RagA-B (GH04846p), Drosophila melanogaster

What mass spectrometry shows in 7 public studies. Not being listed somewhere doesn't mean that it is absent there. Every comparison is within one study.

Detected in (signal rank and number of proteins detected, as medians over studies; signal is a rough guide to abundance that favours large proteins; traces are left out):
- midgut — #1200 of 2400 (1 study)
- head — #2400 of 5300 (3 studies, 1900 to 3500)
- S2R+ cells — #2700 of 4200 (1 study)
- prepupa — #4600 of 6900 (1 study)

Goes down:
- indirect flight muscles of adult Drosophila melanogaster; salm knockdown vs wild type: 2.8-fold (n=2)